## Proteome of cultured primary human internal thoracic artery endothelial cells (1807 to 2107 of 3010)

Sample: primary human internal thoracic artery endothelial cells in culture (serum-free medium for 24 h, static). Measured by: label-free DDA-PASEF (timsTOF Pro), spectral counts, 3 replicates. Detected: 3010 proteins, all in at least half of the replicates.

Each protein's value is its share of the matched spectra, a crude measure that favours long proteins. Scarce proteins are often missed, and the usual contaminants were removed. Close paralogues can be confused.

ILKAP: 120 ppm; LOXL2: 120 ppm; MT2A: 120 ppm; VAPB: 120 ppm; NCSTN: 120 ppm; ZRANB2: 120 ppm; ITFG1: 120 ppm; TRIM22: 120 ppm; EXOG: 120 ppm; ENAH: 120 ppm; CUTA: 120 ppm; PPP2R5E: 120 ppm; MOB1B: 120 ppm.
ITGB5: 120 ppm; JPT1: 120 ppm; CIRBP: 120 ppm; TBL1XR1: 120 ppm; SEPTIN8: 120 ppm; UQCRQ: 120 ppm; H2BC11/H2BC17: 120 ppm; FAM162A: 120 ppm; EBP: 120 ppm; SEC11A: 120 ppm; NDUFA13: 120 ppm; SULF2: 120 ppm; MMUT: 120 ppm.
PODXL: 120 ppm; SAFB2: 120 ppm; THYN1: 120 ppm; PRKAA1: 120 ppm; PRPF40A: 120 ppm; TIMP1: 120 ppm; MAOA: 120 ppm; POLDIP3: 120 ppm; EIF2B3: 120 ppm; ME3: 120 ppm; SSRP1: 120 ppm; NDUFS7: 120 ppm; ENOPH1: 120 ppm.
MTX2: 120 ppm; SUCLA2: 120 ppm; CLIP1: 120 ppm; FNBP1L: 120 ppm; CPD: 120 ppm; TIPRL: 120 ppm; GLCE: 120 ppm; MRPS9: 120 ppm; PPP2R5D: 120 ppm; NUP85: 120 ppm; DST: 120 ppm; TOP2B: 120 ppm; CSK: 120 ppm.
PDS5B: 120 ppm; EXOC1: 120 ppm; MRPS27: 120 ppm; PTPRB: 120 ppm; NUDT9: 120 ppm; TACSTD2: 120 ppm; ZC3H15: 120 ppm; SAR1B: 120 ppm; UBFD1: 120 ppm; NUP62: 120 ppm; GLRX5: 120 ppm; PNN: 120 ppm; M6PR: 120 ppm.
CBR3: 120 ppm; GSDME: 120 ppm; SRP9: 120 ppm; MRPL49: 120 ppm; MMGT1: 120 ppm; NHLRC2: 120 ppm; RPL31: 120 ppm; ICAM2: 120 ppm; YTHDF2: 120 ppm; RPS28: 120 ppm; SUMO1: 120 ppm; S100A9: 120 ppm; PELP1: 120 ppm.
RANBP3: 120 ppm; DENR: 120 ppm; PEF1: 120 ppm; SF3B6: 120 ppm; SEC61B: 120 ppm; HPSE: 120 ppm; UFC1: 120 ppm; PSAT1: 120 ppm; KPNA6: 120 ppm; MRPL4: 120 ppm; UAP1: 120 ppm; CLTA: 120 ppm; CLTB: 110 ppm.
ARL6IP1: 110 ppm; VPS26C: 110 ppm; NAA10: 110 ppm; EXOC2: 110 ppm; ZNF326: 110 ppm; SCPEP1: 110 ppm; RFTN1: 110 ppm; PRKD2: 110 ppm; ARFGAP1: 110 ppm; MPI: 110 ppm; LRRFIP1: 110 ppm; CTSL: 110 ppm; UBXN4: 110 ppm.
EIF2B1: 110 ppm; NUP35: 110 ppm; EIF4E: 110 ppm; SPR: 110 ppm; PCID2: 110 ppm; SH3PXD2B: 110 ppm; SCAMP1: 110 ppm; NIPSNAP2: 110 ppm; GBF1: 110 ppm; DCXR: 110 ppm; TMEM30A: 110 ppm; NAGA: 110 ppm; WFS1: 110 ppm.
IDH3B: 110 ppm; USP39: 110 ppm; EIF2B5: 110 ppm; YAP1: 110 ppm; STRN3: 110 ppm; PLRG1: 110 ppm; SNAP23: 110 ppm; NME3: 110 ppm; POSTN: 110 ppm; HMGA2: 110 ppm; FAM50A: 110 ppm; NUCKS1: 110 ppm; NDUFB4: 110 ppm.
TRA2A: 110 ppm; NPTN: 110 ppm; NOLC1: 110 ppm; MRPS31: 110 ppm; NDUFS8: 110 ppm; CALCRL: 110 ppm; MFSD10: 110 ppm; MAPRE2: 110 ppm; NUP37: 110 ppm; EIF2B2: 110 ppm; TMEM205: 110 ppm; PEDS1: 110 ppm; PAIP1: 110 ppm.
MRPL39: 110 ppm; MOB4: 110 ppm; H2AC4: 110 ppm; SPCS3: 110 ppm; MINPP1: 110 ppm; NDUFV2: 110 ppm; GCLM: 110 ppm; PLSCR4: 110 ppm; ATG5: 110 ppm; CIAPIN1: 110 ppm; RASA1: 110 ppm; NDUFA6: 110 ppm; MACROD1: 110 ppm.
DIS3: 110 ppm; DDB2: 110 ppm; ARMC1: 110 ppm; FNTA: 110 ppm; MAGT1: 110 ppm; RBX1: 110 ppm; MRPL53: 110 ppm; TIMM50: 110 ppm; WASHC5: 110 ppm; FUNDC2: 110 ppm; RAVER1: 110 ppm; HDGFL3: 110 ppm; GLYR1: 110 ppm.
AKR1C1: 110 ppm; H1-4: 110 ppm; DDX23: 110 ppm; GPD1L: 110 ppm; LPCAT1: 110 ppm; MRPL46: 110 ppm; CDK17: 110 ppm; HAT1: 110 ppm; GNAI3: 110 ppm; CDIPT: 110 ppm; MAP7D1: 110 ppm; SKIC3: 110 ppm; EPHB4: 110 ppm.
EIF2AK2: 110 ppm; HSPA12B: 110 ppm; NFKB2: 110 ppm; BDH2: 110 ppm; AP3M1: 110 ppm; CKAP5: 110 ppm; PRKCH: 110 ppm; GNL1: 110 ppm; DNAJC11: 110 ppm; RRM1: 110 ppm; LANCL1: 110 ppm; PRRC1: 100 ppm; LSM3: 100 ppm.
BACC1: 100 ppm; IFI35: 100 ppm; DNAJC7: 100 ppm; MSRB3: 100 ppm; MAPK14: 100 ppm; SNAP29: 100 ppm; PUS7: 100 ppm; SHANK3: 100 ppm; UBXN7: 100 ppm; RBM8A: 99 ppm; ALDH6A1: 99 ppm; BCKDHB: 99 ppm; FLI1: 99 ppm.
LSM6: 99 ppm; DNPH1: 99 ppm; IDUA: 99 ppm; MGP: 99 ppm; CDKN2A: 99 ppm; PPP3R1: 99 ppm; PFDN6: 99 ppm; H1-3: 99 ppm; TMT1A: 99 ppm; FOXK1: 99 ppm; SNRPF: 99 ppm; IFIT5: 99 ppm; IMPA1: 99 ppm.
COX7A2: 99 ppm; CHCHD2P9: 99 ppm; NDUFB3: 99 ppm; ALDOC: 99 ppm; SLC25A20: 99 ppm; BET1: 99 ppm; ISG15: 99 ppm; SUMF1: 99 ppm; RPL34: 99 ppm; RAB10: 99 ppm; MAP1LC3B2: 99 ppm; CYRIB: 99 ppm; GNAQ: 99 ppm.
RNPS1: 99 ppm; FKBP7: 99 ppm; CMC1: 99 ppm; SPPL2A: 99 ppm; TMEM14C: 99 ppm; EMC7: 99 ppm; TM9SF4: 99 ppm; LGMN: 99 ppm; TOR1AIP2: 99 ppm; ADGRL4: 99 ppm; SRSF2: 99 ppm; SLC25A4: 99 ppm; RAB11FIP5: 99 ppm.
DYNLT1: 99 ppm; CHMP5: 99 ppm; DHRS4: 99 ppm; LBR: 99 ppm; RNMT: 99 ppm; SELENOF: 99 ppm; RPA3: 99 ppm; ARHGEF2: 99 ppm; ARPP19: 99 ppm; WDR18: 98 ppm; NUDT4: 98 ppm; TRNT1: 98 ppm; MRI1: 98 ppm.
HDHD5: 98 ppm; GIMAP5: 98 ppm; SIGMAR1: 98 ppm; AGPAT5: 98 ppm; TOR1A: 98 ppm; WDR12: 98 ppm; GPX8: 98 ppm; SCYL2: 98 ppm; PLCG1: 98 ppm; STRN4: 98 ppm; GSTM3: 98 ppm; SHPK: 98 ppm; CSTF2: 98 ppm.
RAB3GAP2: 98 ppm; CNTNAP1: 97 ppm; VPS33A: 97 ppm; CUL4A: 97 ppm; SUN1: 96 ppm; ASL: 96 ppm; PRRC2C: 92 ppm; MIA3: 92 ppm; ERC1: 92 ppm; DNASE1L1: 91 ppm; PDAP1: 91 ppm; SRSF10: 91 ppm; COX17: 91 ppm.
BRK1: 91 ppm; KGD4: 91 ppm; PPM1G: 91 ppm; MRPL15: 91 ppm; MRPS26: 91 ppm; SUMO2: 91 ppm; APOL2: 91 ppm; DCTD: 91 ppm; TXNDC12: 91 ppm; GMFB: 91 ppm; SNX12: 91 ppm; PVR: 91 ppm; BCCIP: 91 ppm.
PKN1: 91 ppm; RRP9: 91 ppm.